Gimap7 GTPase, IMAP family member 7 in Mus musculus

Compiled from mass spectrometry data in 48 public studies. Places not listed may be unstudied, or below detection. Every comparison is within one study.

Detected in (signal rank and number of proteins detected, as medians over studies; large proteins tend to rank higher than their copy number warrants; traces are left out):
• naive CD8+ T cells  #470 of 4700 (2 studies, 280 to 670)
• CD8+ T cells  #580 of 6500 (9 studies, middle half 500 to 1400)
• CD4+ T cells  #620 of 6300 (8 studies, middle half 480 to 940)
• cytotoxic T cells  #750 of 6600 (5 studies, 700 to 910)
• spleen B cells  #730 of 5900 (2 studies, 720 to 740)
• Th17 cells  #860 of 6000 (1 study)
• spleen T cells  #650 of 3300 (1 study)
• B cells  #890 of 6000 (3 studies, 390 to 1200)
• marginal zone B cells  #900 of 4900 (1 study)
• splenic marginal zone B cells  #900 of 4900 (1 study)
• lymph node T cells  #1100 of 7000 (1 study)
• peritoneal exudate cells  #910 of 4700 (1 study)
• Th2 cells  #1200 of 7200 (2 studies, 1200 to 1300)
• T cells  #1100 of 5100 (2 studies, 610 to 1600)
• activated B cells  #1400 of 7800 (2 studies, 1100 to 1700)
• spleen  #1700 of 6100 (5 studies, 490 to 2200)
• peritoneal mast cells  #2000 of 4700 (1 study)
• splenic red pulp macrophages  #2500 of 6400 (1 study)
• thymus  #3500 of 8000 (1 study)
• blood myeloid cells  #3300 of 6000 (1 study)
• intestine  #4800 of 8000 (1 study)
• lung  #5200 of 8800 (2 studies, 4400 to 6000)

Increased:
• rapamycin vs no rapamycin, both with anti-IgM + anti-CD40 + IL-4 [primary B cells from mouse lymph nodes, activated in culture]: 1.6-fold (n=3)
• MYCi361 vs untreated, both activated [primary B cells from mouse lymph nodes]: 1.6-fold (n=3)
• TLR9 ligand added vs none, in Rock1 knockout B cells stimulated with anti-IgM and anti-CD40 [splenic CD23+ B cells from mice, purified and stimulated in vitro]: 1.4-fold (n=4)
• PD184352 (2 uM) vs no inhibitor, both GP33-stimulated for 24 h [CD8 T cells sorted from lymph nodes of P14 TCR-transgenic mice after in vitro peptide stimulation]: 1.7-fold (n=3)
• old (24 months) vs young (3 months) [whole lung of C57BL/6 mice]: quantified only in old (n=4)
• 4 weeks vs 1 week of age [spleen of C57BL/6J mice]: 5-fold (n=10)

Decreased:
• LPS + IL-4 stimulation vs naive [primary B cells from mouse lymph nodes, activated in culture]: 2.5-fold (n=3)
• activated vs naive [primary B cells from mouse lymph nodes]: 3-fold (n=3)
• LPS and IL-4 (24 h) vs naive [CD19+ B cells sorted from lymph nodes of adult C57BL/6 mice]: 2.4-fold (n=3)
• anti-CD40 (40 h) vs naive [B cells purified from lymph nodes of adult C57BL/6 mice]: 1.9-fold (n=3)
• anti-CD40 + IL-4 (40 h) vs naive [B cells purified from lymph nodes of adult C57BL/6 mice]: 4.4-fold (n=3)
• anti-IgM (40 h) vs naive [B cells purified from lymph nodes of adult C57BL/6 mice]: 5.9-fold (n=3)
• anti-IgM + anti-CD40 (40 h) vs naive [B cells purified from lymph nodes of adult C57BL/6 mice]: 6.4-fold (n=3); this study has 2 more such comparisons
• FOXK1 overexpression vs empty vector, non-stimulated [primary CD4+ T cells from mice transduced with a Foxk1 vector vs primary CD4+ T cells from mice transduced with an empty vector]: 1.5-fold (n=4)
• FOXK1 overexpression vs empty vector, both activated with CD3/CD28 for 24 h [primary CD4+ T cells from mice transduced with a Foxk1 vector vs primary CD4+ T cells from mice transduced with an empty vector]: 1.8-fold (n=4)
• FOXK1 overexpression vs empty vector, both activated with CD3/CD28 for 48 h [primary CD4+ T cells from mice transduced with a Foxk1 vector vs primary CD4+ T cells from mice transduced with an empty vector]: 1.6-fold (n=4)
• CD3/CD28 activation for 24 h vs non-stimulated, empty vector [primary CD4+ T cells from mice transduced with an empty vector]: 2-fold (n=4)
• CD3/CD28 activation for 48 h vs non-stimulated, empty vector [primary CD4+ T cells from mice transduced with an empty vector]: 3.2-fold (n=4)
• CD3/CD28 stimulation for 48 h vs not stimulated, Foxk1 knockout [CD8+ T cells from wild-type mice]: 2.8-fold (n=4)
• 24 h activation with anti-CD3/CD28 vs resting, young mice [naive CD4+ T cells purified from spleens of mice]: 2.2-fold (n=3)

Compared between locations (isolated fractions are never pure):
• sorted mast cells vs total peritoneal exudate cells [Mus musculus]: 2.5-fold lower (n=6)